## Protein content of mouse kidney after colonization with human stool microbiota [1-270 of 10554]

Germ-free C57BL/6 mice were colonized by oral gavage with a stool sample from a human donor and kept for 14 days before kidneys were collected. The unenriched proteome was measured alongside brain and liver to compare tissue-specific protein glycosylation.

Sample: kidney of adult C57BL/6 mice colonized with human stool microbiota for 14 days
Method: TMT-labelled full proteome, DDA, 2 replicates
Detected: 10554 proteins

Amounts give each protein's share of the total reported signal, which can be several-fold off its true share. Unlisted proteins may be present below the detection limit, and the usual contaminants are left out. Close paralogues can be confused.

Alb Albumin — 1.4%
Atp5f1a ATP synthase F(1) complex subunit alpha, mitochondrial — 1.3%
Acsm2 Acyl-coenzyme A synthetase ACSM2, mitochondrial — 1%
Actb Actin, cytoplasmic 1 — 0.99%
Slc25a5 ADP/ATP translocase 2 — 0.83%
Gapdh Glyceraldehyde-3-phosphate dehydrogenase — 0.75%
Aldob Fructose-bisphosphate aldolase B — 0.73%
Atp1a1 Sodium/potassium-transporting ATPase subunit alpha-1 — 0.71%
Ehhadh Peroxisomal bifunctional enzyme — 0.64%
Hspd1 60 kDa heat shock protein, mitochondrial — 0.64%
Ass1 Argininosuccinate synthase — 0.54%
H4c1 Histone H4 — 0.53%
Cat Catalase — 0.5%
Akr1a1 Aldo-keto reductase family 1 member A1 — 0.46%
Atp5f1b ATP synthase F(1) complex catalytic subunit beta, mitochondrial — 0.44%
H1-4 Histone H1.4 — 0.44%
H3-3a Histone H3.3 — 0.43%
Prdx5 Peroxiredoxin-5, mitochondrial — 0.43%
Hspa8 Heat shock cognate 71 kDa protein — 0.42%
Aco2 Aconitate hydratase, mitochondrial — 0.4%
Eef1a1 Elongation factor 1-alpha 1 — 0.38%
Acat1 Acetyl-CoA acetyltransferase, mitochondrial — 0.38%
Mdh1 Malate dehydrogenase, cytoplasmic — 0.38%
Pc Pyruvate carboxylase, mitochondrial — 0.37%
Eno1 Alpha-enolase — 0.37%
Acox1 Peroxisomal acyl-coenzyme A oxidase 1 — 0.35%
Aldh6a1 Methylmalonate-semialdehyde/malonate-semialdehyde dehydrogenase [acylating], mitochondrial — 0.35%
H2bc9 Histone H2B type 1-H — 0.34%
Acy3 N-acyl-aromatic-L-amino acid amidohydrolase (carboxylate-forming) — 0.34%
Prdx1 Peroxiredoxin-1 — 0.31%
Lrp2 Low-density lipoprotein receptor-related protein 2 — 0.31%
Mdh2 Malate dehydrogenase, mitochondrial — 0.3%
Slc27a2 Long-chain fatty acid transport protein 2 — 0.29%
Sptan1 Spectrin alpha chain, non-erythrocytic 1 — 0.29%
Myh9 Myosin-9 — 0.28%
Pgk1 Phosphoglycerate kinase 1 — 0.27%
Hadh Hydroxyacyl-coenzyme A dehydrogenase, mitochondrial — 0.27%
Hspa9 Stress-70 protein, mitochondrial — 0.26%
Nme2 Nucleoside diphosphate kinase B — 0.26%
Tuba1a Tubulin alpha-1A chain — 0.26%
Msn Moesin — 0.26%
Glud1 Glutamate dehydrogenase 1, mitochondrial — 0.26%
Acadm Medium-chain specific acyl-CoA dehydrogenase, mitochondrial — 0.25%
Sptbn1 Spectrin beta chain, non-erythrocytic 1 — 0.24%
Got2 Aspartate aminotransferase, mitochondrial — 0.24%
Pdzk1 Na(+)/H(+) exchange regulatory cofactor NHE-RF3 — 0.24%
Uqcrc2 Cytochrome b-c1 complex subunit 2, mitochondrial — 0.22%
H2az1 Histone H2A.Z — 0.22%
Idh2 Isocitrate dehydrogenase [NADP], mitochondrial — 0.22%
Sord Sorbitol dehydrogenase — 0.21%
Ldhb L-lactate dehydrogenase B chain — 0.21%
Scp2 Sterol carrier protein 2 — 0.2%
Suclg2 Succinate--CoA ligase [GDP-forming] subunit beta, mitochondrial — 0.2%
Adh1 Alcohol dehydrogenase 1 — 0.2%
Cyp4b1 Cytochrome P450 4B1 — 0.2%
Rida 2-iminobutanoate/2-iminopropanoate deaminase — 0.2%
Slc25a3 Solute carrier family 25 member 3 — 0.19%
Idh1 Isocitrate dehydrogenase [NADP] cytoplasmic — 0.19%
Vil1 Villin-1 — 0.19%
Sod1 Superoxide dismutase [Cu-Zn] — 0.19%
Fh Fumarate hydratase, mitochondrial — 0.19%
Ldhd Probable D-lactate dehydrogenase, mitochondrial — 0.19%
Aldh1l1 Cytosolic 10-formyltetrahydrofolate dehydrogenase — 0.18%
Vdac1 Non-selective voltage-gated ion channel VDAC1 — 0.18%
Pck1 Phosphoenolpyruvate carboxykinase, cytosolic [GTP] — 0.18%
Ogdh 2-oxoglutarate dehydrogenase complex component E1 — 0.18%
Tln1 Talin-1 — 0.18%
Tpi1 Triosephosphate isomerase — 0.18%
Immt MICOS complex subunit Mic60 — 0.18%
Dync1h1 Cytoplasmic dynein 1 heavy chain 1 — 0.18%
Ywhae 14-3-3 protein epsilon — 0.18%
Ggt1 Glutathione hydrolase 1 proenzyme — 0.18%
P4hb Protein disulfide-isomerase — 0.17%
Fbp1 Fructose-1,6-bisphosphatase 1 — 0.17%
Eef2 Elongation factor 2 — 0.17%
Glyat Glycine N-acyltransferase — 0.17%
Hsp90aa1 Heat shock protein HSP 90-alpha — 0.17%
Hspe1 10 kDa heat shock protein, mitochondrial — 0.17%
Dhrs4 Dehydrogenase/reductase SDR family member 4 — 0.17%
Etfb Electron transfer flavoprotein subunit beta — 0.16%
Aldoa Fructose-bisphosphate aldolase A — 0.16%
Tufm Elongation factor Tu, mitochondrial — 0.16%
Fasn Fatty acid synthase — 0.16%
Serpina1d Alpha-1-antitrypsin 1-4 — 0.16%
Cltc Clathrin heavy chain 1 — 0.16%
Selenbp2 Selenium-binding protein 2 — 0.16%
Keg1 Glycine N-acyltransferase-like protein Keg1 — 0.16%
Ahcy Adenosylhomocysteinase — 0.16%
Tubb4a Tubulin beta-4A chain — 0.15%
Ldha L-lactate dehydrogenase A chain — 0.15%
Dlst Dihydrolipoyllysine-residue succinyltransferase component of 2-oxoglutarate dehydrogenase complex, mitochondrial — 0.15%
Q91V76 Ester hydrolase C11orf54 homolog — 0.15%
Sod2 Superoxide dismutase [Mn], mitochondrial — 0.15%
Pecr Peroxisomal trans-2-enoyl-CoA reductase — 0.15%
Nnt NAD(P) transhydrogenase, mitochondrial — 0.15%
Akr1c21 Aldo-keto reductase family 1 member C21 — 0.15%
Hnrnpa2b1 Heterogeneous nuclear ribonucleoproteins A2/B1 — 0.15%
Tkt Transketolase — 0.15%
Sdha Succinate dehydrogenase [ubiquinone] flavoprotein subunit, mitochondrial — 0.15%
Hspa5 Endoplasmic reticulum chaperone BiP — 0.15%
Sdhb Succinate dehydrogenase [ubiquinone] iron-sulfur subunit, mitochondrial — 0.15%
Gstm1 Glutathione S-transferase Mu 1 — 0.15%
Gpi Glucose-6-phosphate isomerase — 0.15%
Atp5po ATP synthase peripheral stalk subunit OSCP, mitochondrial — 0.14%
Acsm3 Acyl-coenzyme A synthetase ACSM3, mitochondrial — 0.14%
Aco1 Cytoplasmic aconitate hydratase — 0.14%
Hadha Trifunctional enzyme subunit alpha, mitochondrial — 0.14%
Vcp Transitional endoplasmic reticulum ATPase — 0.14%
Cryz Quinone oxidoreductase — 0.14%
Rrbp1 Ribosome-binding protein 1 — 0.14%
Aldh9a1 4-trimethylaminobutyraldehyde dehydrogenase — 0.14%
Aldh4a1 Delta-1-pyrroline-5-carboxylate dehydrogenase, mitochondrial — 0.13%
Pdia3 Protein disulfide-isomerase A3 — 0.13%
Ezr Ezrin — 0.13%
Tpm3-rs7 Tropomyosin 3, related sequence 7 — 0.13%
Plec Plectin — 0.13%
H1-2 Histone H1.2 — 0.13%
Dld Dihydrolipoyl dehydrogenase, mitochondrial — 0.13%
Nudt19 Acyl-coenzyme A diphosphatase NUDT19 — 0.13%
Ivd Isovaleryl-CoA dehydrogenase, mitochondrial — 0.13%
Mtco2 Cytochrome c oxidase subunit 2 — 0.13%
Acads Short-chain specific acyl-CoA dehydrogenase, mitochondrial — 0.13%
Uqcrc1 Cytochrome b-c1 complex subunit 1, mitochondrial — 0.13%
Ndufs1 NADH-ubiquinone oxidoreductase 75 kDa subunit, mitochondrial — 0.13%
Hsp90ab1 Heat shock protein HSP 90-beta — 0.13%
Chdh Choline dehydrogenase, mitochondrial — 0.13%
Atp5pb ATP synthase peripheral stalk subunit b, mitochondrial — 0.13%
Ces1f Carboxylesterase 1F — 0.13%
Vwa8 von Willebrand factor A domain-containing protein 8 — 0.13%
Nherf1 Na(+)/H(+) exchange regulatory cofactor NHE-RF1 — 0.12%
Atp5if1 ATPase inhibitor, mitochondrial — 0.12%
Aldh2 Aldehyde dehydrogenase, mitochondrial — 0.12%
Cycs Cytochrome c, somatic — 0.12%
Ahnak AHNAK nucleoprotein (desmoyokin) — 0.12%
Atp5pd ATP synthase peripheral stalk subunit d, mitochondrial — 0.12%
Atp5mc1 ATP synthase F(0) complex subunit C1, mitochondrial — 0.12%
Gpd1 Glycerol-3-phosphate dehydrogenase [NAD(+)], cytoplasmic — 0.12%
Acadvl Very long-chain specific acyl-CoA dehydrogenase, mitochondrial — 0.12%
H2ax Histone H2AX — 0.12%
Ndufa4 Cytochrome c oxidase subunit NDUFA4 — 0.12%
Flnb Filamin-B — 0.12%
Actn4 Alpha-actinin-4 — 0.12%
Vcl Vinculin — 0.12%
Ephx2 Bifunctional epoxide hydrolase 2 — 0.12%
Acaa2 3-ketoacyl-CoA thiolase, mitochondrial — 0.12%
Hsd17b4 Peroxisomal multifunctional enzyme type 2 — 0.12%
Amacr Alpha-methylacyl-CoA racemase — 0.11%
Dbi Acyl-CoA-binding protein — 0.11%
Ywhaz 14-3-3 protein zeta/delta — 0.11%
Shmt2 Serine hydroxymethyltransferase, mitochondrial — 0.11%
Lap3 Cytosol aminopeptidase — 0.11%
Pipox Peroxisomal sarcosine oxidase — 0.11%
Vdac2 Non-selective voltage-gated ion channel VDAC2 — 0.11%
Suclg1 Succinate--CoA ligase [ADP/GDP-forming] subunit alpha, mitochondrial — 0.11%
Pdha1 Pyruvate dehydrogenase E1 component subunit alpha, somatic form, mitochondrial — 0.11%
Ppia Peptidyl-prolyl cis-trans isomerase A — 0.11%
Pkm Pyruvate kinase PKM — 0.11%
Me1 NADP-dependent malic enzyme — 0.11%
Myo6 Unconventional myosin-VI — 0.1%
Acadl Long-chain specific acyl-CoA dehydrogenase, mitochondrial — 0.1%
Etfa Electron transfer flavoprotein subunit alpha, mitochondrial — 0.1%
Aadat Kynurenine/alpha-aminoadipate aminotransferase, mitochondrial — 0.1%
Atp6v1a V-type proton ATPase catalytic subunit A — 0.1%
Sucla2 Succinate--CoA ligase [ADP-forming] subunit beta, mitochondrial — 0.1%
Echs1 Enoyl-CoA hydratase, mitochondrial — 0.1%
Akr1b1 Aldo-keto reductase family 1 member B1 — 0.1%
C3 Complement C3 — 0.099%
Crot Peroxisomal carnitine O-octanoyltransferase — 0.099%
Col6a3 Collagen, type VI, alpha 3 — 0.098%
Acly ATP-citrate synthase — 0.098%
Oxct1 Succinyl-CoA:3-ketoacid coenzyme A transferase 1, mitochondrial — 0.097%
Tf Serotransferrin — 0.097%
Mthfd1 C-1-tetrahydrofolate synthase, cytoplasmic — 0.096%
Atp5f1c ATP synthase F(1) complex subunit gamma, mitochondrial — 0.096%
Cs Citrate synthase, mitochondrial — 0.096%
Lactb2 Endoribonuclease LACTB2 — 0.095%
Flna Filamin-A — 0.095%
Lrpprc Leucine-rich PPR motif-containing protein, mitochondrial — 0.094%
Hnrnpu Heterogeneous nuclear ribonucleoprotein U — 0.094%
Ncl Nucleolin — 0.092%
Cox5b Cytochrome c oxidase subunit 5B, mitochondrial — 0.092%
Gk Glycerol kinase — 0.092%
Park7 Parkinson disease protein 7 homolog — 0.092%
Cpt2 Carnitine O-palmitoyltransferase 2, mitochondrial — 0.091%
Khk Ketohexokinase — 0.091%
Mep1a Meprin A subunit alpha — 0.091%
Calr Calreticulin — 0.091%
Pcca Propionyl-CoA carboxylase alpha chain, mitochondrial — 0.091%
Pzp Pregnancy zone protein — 0.09%
Phb2 Prohibitin-2 — 0.089%
Abcd3 ATP-binding cassette sub-family D member 3 — 0.089%
Prdx2 Peroxiredoxin-2 — 0.089%
Bphl Serine hydrolase BPHL — 0.089%
Slc4a4 Electrogenic sodium bicarbonate cotransporter 1 — 0.088%
Gss Glutathione synthetase — 0.088%
Acad11 Acyl-CoA dehydrogenase family member 11 — 0.087%
Cox6c Cytochrome c oxidase subunit 6C — 0.087%
Hsp90b1 Endoplasmin — 0.086%
Cox5a Cytochrome c oxidase subunit 5A, mitochondrial — 0.086%
Hspg2 Basement membrane-specific heparan sulfate proteoglycan core protein — 0.086%
Cox4i1 Cytochrome c oxidase subunit 4 isoform 1, mitochondrial — 0.086%
Anxa5 Annexin A5 — 0.085%
Ugt3a2 UDP-glucuronosyltransferase 3A2 — 0.085%
Gatm Glycine amidinotransferase, mitochondrial — 0.085%
Hadhb Trifunctional enzyme subunit beta, mitochondrial — 0.083%
Atp5f1e ATP synthase F(1) complex subunit epsilon, mitochondrial — 0.083%
Cox7a2 Cytochrome c oxidase subunit 7A2, mitochondrial — 0.082%
Rps27a Ubiquitin-ribosomal protein eS31 fusion protein — 0.082%
Uqcrfs1 Cytochrome b-c1 complex subunit Rieske, mitochondrial — 0.082%
Rdx Radixin — 0.082%
Lamc1 Laminin subunit gamma-1 — 0.081%
Akr7a2 Aflatoxin B1 aldehyde reductase member 2 — 0.081%
Cryl1 Lambda-crystallin homolog — 0.08%
Aass Alpha-aminoadipic semialdehyde synthase, mitochondrial — 0.079%
Lonp1 Lon protease homolog, mitochondrial — 0.078%
Rps9 Small ribosomal subunit protein uS4 — 0.076%
Pdhb Pyruvate dehydrogenase E1 component subunit beta, mitochondrial — 0.075%
Hk1 Hexokinase-1 — 0.075%
Rps3 Small ribosomal subunit protein uS3 — 0.075%
Uqcrq Cytochrome b-c1 complex subunit 8 — 0.075%
Cox6b1 Cytochrome c oxidase subunit 6B1 — 0.075%
Sardh Sarcosine dehydrogenase, mitochondrial — 0.075%
Ak3 GTP:AMP phosphotransferase AK3, mitochondrial — 0.075%
Slc25a13 Electrogenic aspartate/glutamate antiporter SLC25A13, mitochondrial — 0.074%
Rpl3 Large ribosomal subunit protein uL3 — 0.073%
Pgm1 Phosphoglucomutase-1 — 0.073%
Por NADPH--cytochrome P450 reductase — 0.073%
Fabp4 Fatty acid-binding protein, adipocyte — 0.073%
Myh10 Myosin-10 — 0.073%
Atp1b1 Sodium/potassium-transporting ATPase subunit beta-1 — 0.073%
Vim Vimentin — 0.072%
Rpl6 Large ribosomal subunit protein eL6 — 0.071%
Bdh1 D-beta-hydroxybutyrate dehydrogenase, mitochondrial — 0.071%
Apoa1 Apolipoprotein A-I — 0.071%
Cndp2 Cytosolic non-specific dipeptidase — 0.071%
Cpt1a Carnitine O-palmitoyltransferase 1, liver isoform — 0.07%
Acox3 Peroxisomal acyl-coenzyme A oxidase 3 — 0.07%
Acad9 Complex I assembly factor ACAD9, mitochondrial — 0.07%
Rps3a Small ribosomal subunit protein eS1 — 0.07%
Bpnt1 3'(2'),5'-bisphosphate nucleotidase 1 — 0.07%
Cdh16 Cadherin-16 — 0.07%
Anxa6 Annexin A6 — 0.069%
Dlat Dihydrolipoyllysine-residue acetyltransferase component of pyruvate dehydrogenase complex, mitochondrial — 0.069%
Trap1 Heat shock protein 75 kDa, mitochondrial — 0.069%
Dbt Lipoamide acyltransferase component of branched-chain alpha-keto acid dehydrogenase complex, mitochondrial — 0.069%
Atp6v1b2 V-type proton ATPase subunit B, brain isoform — 0.069%
Ca2 Carbonic anhydrase 2 — 0.069%
Aldh7a1 Alpha-aminoadipic semialdehyde dehydrogenase — 0.068%
Canx Calnexin — 0.068%
Acsl1 Long-chain-fatty-acid--CoA ligase 1 — 0.068%
Taldo1 Transaldolase — 0.068%
Slc3a1 Amino acid transporter heavy chain SLC3A1 — 0.066%
Anpep Aminopeptidase N — 0.066%
Serpina3k Serine protease inhibitor A3K — 0.066%
Aifm1 Apoptosis-inducing factor 1, mitochondrial — 0.066%
Uba1 Ubiquitin-like modifier-activating enzyme 1 — 0.066%
Ak2 Adenylate kinase 2, mitochondrial — 0.065%
Pah Phenylalanine-4-hydroxylase — 0.065%
Idh3a Isocitrate dehydrogenase [NAD] subunit alpha, mitochondrial — 0.065%
S100g Protein S100-G — 0.065%
Copa Coatomer subunit alpha — 0.064%
Ech1 Delta(3,5)-Delta(2,4)-dienoyl-CoA isomerase, mitochondrial — 0.064%
Phb1 Prohibitin 1 — 0.064%
Tns1 Tensin-1 — 0.064%
Tgm2 Protein-glutamine gamma-glutamyltransferase 2 — 0.063%
Tkfc Triokinase/FMN cyclase — 0.063%
Prdx6 Peroxiredoxin-6 — 0.063%
Atp5me ATP synthase F(0) complex subunit e, mitochondrial — 0.063%
Rab1a Ras-related protein Rab-1A — 0.063%
Cyc1 Cytochrome c1, heme protein, mitochondrial — 0.063%

Albumin ranks near the top, partly reflecting blood in this highly perfused organ. Beyond this, proximal tubule proteins dominate: the endocytic receptor megalin (Lrp2), the scaffold Pdzk1, the acyl-CoA synthetase Acsm2, mitochondrial and peroxisomal fatty acid oxidation enzymes such as Acadm, Hadh, Ehhadh and Acox1, and catalase.